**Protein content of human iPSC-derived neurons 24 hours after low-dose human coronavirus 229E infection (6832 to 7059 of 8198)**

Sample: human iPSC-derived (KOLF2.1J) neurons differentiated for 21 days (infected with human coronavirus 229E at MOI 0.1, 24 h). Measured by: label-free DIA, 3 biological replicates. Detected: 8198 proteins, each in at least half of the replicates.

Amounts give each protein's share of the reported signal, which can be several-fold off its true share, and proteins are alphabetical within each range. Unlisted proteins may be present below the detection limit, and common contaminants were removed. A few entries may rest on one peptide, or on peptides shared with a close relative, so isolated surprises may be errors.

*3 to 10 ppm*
{"Gene": "ADPRM", "Name": "Manganese-dependent ADP-ribose/CDP-alcohol diphosphatase"}
{"Gene": "APBB3", "Name": "Amyloid-beta A4 precursor protein-binding family B member 3"}
{"Gene": "CCDC177", "Name": "Coiled-coil domain-containing protein 177"}
{"Gene": "CEP85", "Name": "Centrosomal protein of 85 kDa"}
{"Gene": "DOCK1", "Name": "Dedicator of cytokinesis protein 1"}
{"Gene": "EPG5", "Name": "Ectopic P granules protein 5 homolog"}
{"Gene": "FHIP2B", "Name": "FHF complex subunit HOOK-interacting protein 2B"}
{"Gene": "IMPACT", "Name": "Protein IMPACT"}
{"Gene": "LRRN3", "Name": "Leucine-rich repeat neuronal protein 3"}
{"Gene": "MGAT4B", "Name": "Alpha-1,3-mannosyl-glycoprotein 4-beta-N-acetylglucosaminyltransferase B"}
{"Gene": "NDST3", "Name": "Bifunctional heparan sulfate N-deacetylase/N-sulfotransferase 3"}
{"Gene": "NUCB2", "Name": "Nucleobindin-2"}
{"Gene": "PAQR4", "Name": "Progestin and adipoQ receptor family member 4"}
{"Gene": "RGS6", "Name": "Regulator of G-protein signaling 6"}
{"Gene": "SLC35A1", "Name": "CMP-sialic acid transporter"}
{"Gene": "SMC1B", "Name": "Structural maintenance of chromosomes protein 1B"}
{"Gene": "SRSF8", "Name": "Serine/arginine-rich splicing factor 8"}
{"Gene": "TSC22D4", "Name": "TSC22 domain family protein 4"}
{"Gene": "TSPO", "Name": "Translocator protein"}
{"Gene": "UBN2", "Name": "Ubinuclein-2"}

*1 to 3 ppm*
{"Gene": "ABHD14A", "Protein name": "Protein ABHD14A"}
{"Gene": "ADCY1", "Protein name": "Adenylate cyclase type 1"}
{"Gene": "ADGRB1", "Protein name": "Adhesion G protein-coupled receptor B1"}
{"Gene": "AMMECR1L", "Protein name": "AMMECR1-like protein"}
{"Gene": "ANKRD52", "Protein name": "Serine/threonine-protein phosphatase 6 regulatory ankyrin repeat subunit C"}
{"Gene": "ARHGAP28", "Protein name": "Rho GTPase-activating protein 28"}
{"Gene": "ARL14EP", "Protein name": "ARL14 effector protein"}
{"Gene": "ARMCX5", "Protein name": "Armadillo repeat-containing X-linked protein 5"}
{"Gene": "ATF7/ATF2", "Protein name": "Cyclic AMP-dependent transcription factor ATF-7"}
{"Gene": "ATR", "Protein name": "Serine/threonine-protein kinase ATR"}
{"Gene": "AZI2", "Protein name": "5-azacytidine-induced protein 2"}
{"Gene": "B3GLCT", "Protein name": "Beta-1,3-glucosyltransferase"}
{"Gene": "BAP1", "Protein name": "Ubiquitin carboxyl-terminal hydrolase BAP1"}
{"Gene": "BCAN", "Protein name": "Brevican core protein"}
{"Gene": "BRD2", "Protein name": "Bromodomain-containing protein 2"}
{"Gene": "C1orf50", "Protein name": "Uncharacterized protein C1orf50"}
{"Gene": "C3orf33", "Protein name": "Protein C3orf33"}
{"Gene": "C4A/C4B", "Protein name": "Complement C4-A"}
{"Gene": "CABIN1", "Protein name": "Calcineurin-binding protein cabin-1"}
{"Gene": "CCDC28B", "Protein name": "Coiled-coil domain-containing protein 28B"}
{"Gene": "CCDC97", "Protein name": "Coiled-coil domain-containing protein 97"}
{"Gene": "CCNH", "Protein name": "Cyclin-H"}
{"Gene": "CCNT2", "Protein name": "Cyclin-T2"}
{"Gene": "CDK14", "Protein name": "Cyclin-dependent kinase 14"}
{"Gene": "CIC", "Protein name": "Protein capicua homolog"}
{"Gene": "CIZ1", "Protein name": "Cip1-interacting zinc finger protein"}
{"Gene": "CPNE2", "Protein name": "Copine-2"}
{"Gene": "CRELD2", "Protein name": "Protein disulfide isomerase CRELD2"}
{"Gene": "CRIM1", "Protein name": "Cysteine-rich motor neuron 1 protein"}
{"Gene": "CUSTOS", "Protein name": "Protein CUSTOS"}
{"Gene": "CYB561D2", "Protein name": "Transmembrane reductase CYB561D2"}
{"Gene": "DDX28", "Protein name": "Probable ATP-dependent RNA helicase DDX28"}
{"Gene": "DDX31", "Protein name": "ATP-dependent DNA helicase DDX31"}
{"Gene": "DDX55", "Protein name": "ATP-dependent RNA helicase DDX55"}
{"Gene": "DEF8", "Protein name": "Differentially expressed in FDCP 8 homolog"}
{"Gene": "DET1", "Protein name": "DET1 homolog"}
{"Gene": "DHFR", "Protein name": "Dihydrofolate reductase"}
{"Gene": "DNAJC27", "Protein name": "DnaJ homolog subfamily C member 27"}
{"Gene": "DNAJC28", "Protein name": "DnaJ homolog subfamily C member 28"}
{"Gene": "DNAL4", "Protein name": "Dynein axonemal light chain 4"}
{"Gene": "DNMT3B", "Protein name": "DNA (cytosine-5)-methyltransferase 3B"}
{"Gene": "DZIP3", "Protein name": "E3 ubiquitin-protein ligase DZIP3"}
{"Gene": "EIF2AK3", "Protein name": "Eukaryotic translation initiation factor 2-alpha kinase 3"}
{"Gene": "EIF4EBP1", "Protein name": "Eukaryotic translation initiation factor 4E-binding protein 1"}
{"Gene": "ELMOD1", "Protein name": "ELMO domain-containing protein 1"}
{"Gene": "ELOVL1", "Protein name": "Very long chain fatty acid elongase 1"}
{"Gene": "ENC1", "Protein name": "Ectoderm-neural cortex protein 1"}
{"Gene": "EP300", "Protein name": "Histone acetyltransferase p300"}
{"Gene": "ERBIN", "Protein name": "Erbin"}
{"Gene": "FAM53C", "Protein name": "Protein FAM53C"}
{"Gene": "FANCD2", "Protein name": "Fanconi anemia group D2 protein"}
{"Gene": "FASTKD3", "Protein name": "FAST kinase domain-containing protein 3, mitochondrial"}
{"Gene": "FBXL12", "Protein name": "F-box/LRR-repeat protein 12"}
{"Gene": "FBXW8", "Protein name": "F-box/WD repeat-containing protein 8"}
{"Gene": "GEMIN2", "Protein name": "Gem-associated protein 2"}
{"Gene": "GID8", "Protein name": "Glucose-induced degradation protein 8 homolog"}
{"Gene": "GNPTAB", "Protein name": "N-acetylglucosamine-1-phosphotransferase subunits alpha/beta"}
{"Gene": "GPR161", "Protein name": "G-protein coupled receptor 161"}
{"Gene": "GPX3", "Protein name": "Glutathione peroxidase 3"}
{"Gene": "GTPBP2", "Protein name": "GTP-binding protein 2"}
{"Gene": "GTPBP8", "Protein name": "GTP-binding protein 8"}
{"Gene": "HELLS", "Protein name": "Lymphoid-specific helicase"}
{"Gene": "HELZ2", "Protein name": "3'-5' exoribonuclease HELZ2"}
{"Gene": "HMGXB4", "Protein name": "HMG domain-containing protein 4"}
{"Gene": "HOMEZ", "Protein name": "Homeobox and leucine zipper protein Homez"}
{"Gene": "HPS3", "Protein name": "BLOC-2 complex member HPS3"}
{"Gene": "IFT172", "Protein name": "Intraflagellar transport protein 172 homolog"}
{"Gene": "IKBKB", "Protein name": "Inhibitor of nuclear factor kappa-B kinase subunit beta"}
{"Gene": "IMMP2L", "Protein name": "Mitochondrial inner membrane protease subunit 2"}
{"Gene": "ITGA1", "Protein name": "Integrin alpha-1"}
{"Gene": "KCNA6", "Protein name": "Potassium voltage-gated channel subfamily A member 6"}
{"Gene": "KIAA1958", "Protein name": "Uncharacterized protein KIAA1958"}
{"Gene": "KLHDC3", "Protein name": "Kelch domain-containing protein 3"}
{"Gene": "KLHL20", "Protein name": "Kelch-like protein 20"}
{"Gene": "KLHL7", "Protein name": "Kelch-like protein 7"}
{"Gene": "KMT2A", "Protein name": "Histone-lysine N-methyltransferase 2A"}
{"Gene": "KMT2B", "Protein name": "Histone-lysine N-methyltransferase 2B"}
{"Gene": "KNOP1", "Protein name": "Lysine-rich nucleolar protein 1"}
{"Gene": "LARP1B", "Protein name": "La-related protein 1B"}
{"Gene": "LIX1L", "Protein name": "LIX1-like protein"}
{"Gene": "LMTK2", "Protein name": "Serine/threonine-protein kinase LMTK2"}
{"Gene": "MBIP", "Protein name": "MAP3K12-binding inhibitory protein 1"}
{"Gene": "MFSD6", "Protein name": "Major facilitator superfamily domain-containing protein 6"}
{"Gene": "MID1", "Protein name": "E3 ubiquitin-protein ligase Midline-1"}
{"Gene": "MMP17", "Protein name": "Matrix metalloproteinase-17"}
{"Gene": "MPHOSPH6", "Protein name": "M-phase phosphoprotein 6"}
{"Gene": "MRFAP1", "Protein name": "MORF4 family-associated protein 1"}
{"Gene": "MSL3/MSL3B", "Protein name": "MSL complex subunit 3"}
{"Gene": "MTFMT", "Protein name": "Methionyl-tRNA formyltransferase, mitochondrial"}
{"Gene": "MTUS2", "Protein name": "Microtubule-associated tumor suppressor candidate 2"}
{"Gene": "MYO1D/MYO1G", "Protein name": "Unconventional myosin-Id"}
{"Gene": "MYO7B/MYO7A", "Protein name": "Unconventional myosin-VIIb"}
{"Gene": "NARF", "Protein name": "Nuclear prelamin A recognition factor"}
{"Gene": "NEIL2", "Protein name": "Endonuclease 8-like 2"}
{"Gene": "NFRKB", "Protein name": "Nuclear factor related to kappa-B-binding protein"}
{"Gene": "NHERF1", "Protein name": "Na(+)/H(+) exchange regulatory cofactor NHE-RF1"}
{"Gene": "NLGN4Y", "Protein name": "Neuroligin-4, Y-linked"}
{"Gene": "NSMCE2", "Protein name": "E3 SUMO-protein ligase NSE2"}
{"Gene": "NSUN3", "Protein name": "tRNA (cytosine(34)-C(5))-methyltransferase, mitochondrial"}
{"Gene": "NUS1", "Protein name": "Dehydrodolichyl diphosphate synthase complex subunit NUS1"}
{"Gene": "ODF2", "Protein name": "Outer dense fiber protein 2"}
{"Gene": "OTUD7A", "Protein name": "OTU domain-containing protein 7A"}
{"Gene": "PAFAH2", "Protein name": "Platelet-activating factor acetylhydrolase 2, cytoplasmic"}
{"Gene": "PAWR", "Protein name": "PRKC apoptosis WT1 regulator protein"}
{"Gene": "PBK", "Protein name": "Lymphokine-activated killer T-cell-originated protein kinase"}
{"Gene": "PCGF2", "Protein name": "Polycomb group RING finger protein 2"}
{"Gene": "PDLIM5", "Protein name": "PDZ and LIM domain protein 5"}
{"Gene": "PDSS2", "Protein name": "All trans-polyprenyl-diphosphate synthase PDSS2"}
{"Gene": "PET100", "Protein name": "Protein PET100 homolog, mitochondrial"}
{"Gene": "PIGL", "Protein name": "N-acetylglucosaminyl-phosphatidylinositol de-N-acetylase"}
{"Gene": "PIGW", "Protein name": "Glucosaminyl-phosphatidylinositol-acyltransferase PIGW"}
{"Gene": "PLCD3", "Protein name": "1-phosphatidylinositol 4,5-bisphosphate phosphodiesterase delta-3"}
{"Gene": "PLEKHG2", "Protein name": "Pleckstrin homology domain-containing family G member 2"}
{"Gene": "PM20D2", "Protein name": "Xaa-Arg dipeptidase"}
{"Gene": "PPARD", "Protein name": "Peroxisome proliferator-activated receptor delta"}
{"Gene": "PPP1R12B", "Protein name": "Protein phosphatase 1 regulatory subunit 12B"}
{"Gene": "PPP4R3B", "Protein name": "Serine/threonine-protein phosphatase 4 regulatory subunit 3B"}
{"Gene": "PPP4R4", "Protein name": "Serine/threonine-protein phosphatase 4 regulatory subunit 4"}
{"Gene": "PRADC1", "Protein name": "Protease-associated domain-containing protein 1"}
{"Gene": "PRDM11", "Protein name": "PR domain-containing protein 11"}
{"Gene": "PRKRIP1", "Protein name": "PRKR-interacting protein 1"}
{"Gene": "PRMT9", "Protein name": "Protein arginine N-methyltransferase 9"}
{"Gene": "PRRT3", "Protein name": "Proline-rich transmembrane protein 3"}
{"Gene": "PRSS1/TMPRSS13", "Protein name": "Serine protease 1"}
{"Gene": "QPCTL", "Protein name": "Glutaminyl-peptide cyclotransferase-like protein"}
{"Gene": "RAB34", "Protein name": "Ras-related protein Rab-34"}
{"Gene": "RCBTB2", "Protein name": "RCC1 and BTB domain-containing protein 2"}
{"Gene": "RFX1", "Protein name": "MHC class II regulatory factor RFX1"}
{"Gene": "RIF1", "Protein name": "Telomere-associated protein RIF1"}
{"Gene": "RIT1", "Protein name": "GTP-binding protein Rit1"}
{"Gene": "RND2", "Protein name": "Rho-related GTP-binding protein RhoN"}
{"Gene": "RNF13", "Protein name": "E3 ubiquitin-protein ligase RNF13"}
{"Gene": "RNF213", "Protein name": "E3 ubiquitin-protein ligase RNF213"}
{"Gene": "ROR1", "Protein name": "Inactive tyrosine-protein kinase transmembrane receptor ROR1"}
{"Gene": "RSBN1L", "Protein name": "Lysine-specific demethylase RSBN1L"}
{"Gene": "RTN4R", "Protein name": "Reticulon-4 receptor"}
{"Gene": "RYBP", "Protein name": "RING1 and YY1-binding protein"}
{"Gene": "SAP30", "Protein name": "Histone deacetylase complex subunit SAP30"}
{"Gene": "SDF4", "Protein name": "45 kDa calcium-binding protein"}
{"Gene": "SEC14L2", "Protein name": "SEC14-like protein 2"}
{"Gene": "SECISBP2L", "Protein name": "Selenocysteine insertion sequence-binding protein 2-like"}
{"Gene": "SELENOS", "Protein name": "Selenoprotein S"}
{"Gene": "SH3D19", "Protein name": "SH3 domain-containing protein 19"}
{"Gene": "SIAH1", "Protein name": "E3 ubiquitin-protein ligase SIAH1"}
{"Gene": "SLAIN1", "Protein name": "SLAIN motif-containing protein 1"}
{"Gene": "SLC25A42", "Protein name": "Mitochondrial coenzyme A transporter SLC25A42"}
{"Gene": "SLC35C2", "Protein name": "Solute carrier family 35 member C2"}
{"Gene": "SLC35G2", "Protein name": "Solute carrier family 35 member G2"}
{"Gene": "SLC43A2", "Protein name": "Large neutral amino acids transporter small subunit 4"}
{"Gene": "SLC44A1", "Protein name": "Choline transporter-like protein 1"}
{"Gene": "SLC45A4", "Protein name": "Solute carrier family 45 member 4"}
{"Gene": "SLC4A2", "Protein name": "Anion exchange protein 2"}
{"Gene": "SMPD2", "Protein name": "Sphingomyelin phosphodiesterase 2"}
{"Gene": "SNX25", "Protein name": "Sorting nexin-25"}
{"Gene": "SPATA2", "Protein name": "Spermatogenesis-associated protein 2"}
{"Gene": "SPINDOC", "Protein name": "Spindlin interactor and repressor of chromatin-binding protein"}
{"Gene": "SRXN1", "Protein name": "Sulfiredoxin-1"}
{"Gene": "STOX2", "Protein name": "Storkhead-box protein 2"}
{"Gene": "SUCO", "Protein name": "SUN domain-containing ossification factor"}
{"Gene": "SYCE3", "Protein name": "Synaptonemal complex central element protein 3"}
{"Gene": "TADA3", "Protein name": "Transcriptional adapter 3"}
{"Gene": "TAF6", "Protein name": "Transcription initiation factor TFIID subunit 6"}
{"Gene": "TAF7", "Protein name": "Transcription initiation factor TFIID subunit 7"}
{"Gene": "TCEAL3", "Protein name": "Transcription elongation factor A protein-like 3"}
{"Gene": "TDRP", "Protein name": "Testis development-related protein"}
{"Gene": "TIMM10B", "Protein name": "Mitochondrial import inner membrane translocase subunit Tim10 B"}
{"Gene": "TIMM8A", "Protein name": "Mitochondrial import inner membrane translocase subunit Tim8 A"}
{"Gene": "TIRAP", "Protein name": "Toll/interleukin-1 receptor domain-containing adapter protein"}
{"Gene": "TLNRD1", "Protein name": "Talin rod domain-containing protein 1"}
{"Gene": "TMBIM6", "Protein name": "Bax inhibitor 1"}
{"Gene": "TMEM135", "Protein name": "Transmembrane protein 135"}
{"Gene": "TMEM145", "Protein name": "Transmembrane protein 145"}
{"Gene": "TMEM161A", "Protein name": "Transmembrane protein 161A"}
{"Gene": "TMEM44", "Protein name": "Transmembrane protein 44"}
{"Gene": "TNR", "Protein name": "Tenascin-R"}
{"Gene": "TNRC6C", "Protein name": "Trinucleotide repeat-containing gene 6C protein"}
{"Gene": "TRAF3IP1", "Protein name": "TRAF3-interacting protein 1"}
{"Gene": "TRIM25", "Protein name": "E3 ubiquitin/ISG15 ligase TRIM25"}
{"Gene": "TRIP11", "Protein name": "Thyroid receptor-interacting protein 11"}
{"Gene": "TRIT1", "Protein name": "tRNA dimethylallyltransferase"}
{"Gene": "TTC3", "Protein name": "E3 ubiquitin-protein ligase TTC3"}
{"Gene": "TTC39A", "Protein name": "Tetratricopeptide repeat protein 39A"}
{"Gene": "TUBGCP6", "Protein name": "Gamma-tubulin complex component 6"}
{"Gene": "TXNL4B", "Protein name": "Thioredoxin-like protein 4B"}
{"Gene": "UBE2S", "Protein name": "Ubiquitin-conjugating enzyme E2 S"}
{"Gene": "UBE2T", "Protein name": "Ubiquitin-conjugating enzyme E2 T"}
{"Gene": "UBE3D", "Protein name": "E3 ubiquitin-protein ligase E3D"}
{"Gene": "UEVLD", "Protein name": "Ubiquitin-conjugating enzyme E2 variant 3"}
{"Gene": "UVRAG", "Protein name": "UV radiation resistance-associated gene protein"}
{"Gene": "VANGL1", "Protein name": "Vang-like protein 1"}
{"Gene": "VEZF1", "Protein name": "Vascular endothelial zinc finger 1"}
{"Gene": "VPS72", "Protein name": "Vacuolar protein sorting-associated protein 72 homolog"}
{"Gene": "VWA5B2", "Protein name": "von Willebrand factor A domain-containing protein 5B2"}
{"Gene": "WDR17", "Protein name": "WD repeat-containing protein 17"}
{"Gene": "WDR25", "Protein name": "WD repeat-containing protein 25"}
{"Gene": "WDR74", "Protein name": "WD repeat-containing protein 74"}
{"Gene": "ZBTB33", "Protein name": "Transcriptional regulator Kaiso"}
{"Gene": "ZDHHC18", "Protein name": "Palmitoyltransferase ZDHHC18"}
{"Gene": "ZDHHC20", "Protein name": "Palmitoyltransferase ZDHHC20"}
{"Gene": "ZFP91", "Protein name": "E3 ubiquitin-protein ligase ZFP91"}
{"Gene": "ZNF280C", "Protein name": "Zinc finger protein 280C"}
{"Gene": "ZNF292", "Protein name": "Zinc finger protein 292"}
{"Gene": "ZNF330", "Protein name": "Zinc finger protein 330"}
{"Gene": "ZNF423", "Protein name": "Zinc finger protein 423"}
{"Gene": "ZNF728/ZNF208/ZNF676/…", "Protein name": "Zinc finger protein 728"}
{"Gene": "ZNF737", "Protein name": "Zinc finger protein 737"}
{"Gene": "ZNF791", "Protein name": "Zinc finger protein 791"}
{"Gene": "ZWILCH", "Protein name": "Protein zwilch homolog"}